**uzip (Protein unzipped), Drosophila melanogaster**

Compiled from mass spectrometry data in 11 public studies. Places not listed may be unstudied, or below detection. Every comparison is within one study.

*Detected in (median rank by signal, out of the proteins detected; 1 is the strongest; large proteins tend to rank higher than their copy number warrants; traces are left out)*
  head; #560 of 4600 (4 studies, 410 to 780)
  prepupa; #1700 of 6900 (1 study)
  larva; #2000 of 5100 (2 studies, 1500 to 2400)
  S2R+ cells; #2200 of 4200 (1 study)
  whole body; #2000 of 3100 (3 studies, 660 to 2300)

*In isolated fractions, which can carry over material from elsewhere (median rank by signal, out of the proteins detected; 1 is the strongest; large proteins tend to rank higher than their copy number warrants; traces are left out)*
  brain, mitochondria; #380 of 2000 (1 study)

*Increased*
  salm knockdown vs wild type [indirect flight muscles of adult Drosophila melanogaster]: 1.5× (n=2)

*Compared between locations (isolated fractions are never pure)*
  jump muscle vs flight muscle [Drosophila melanogaster]: 1.3× higher (n=2)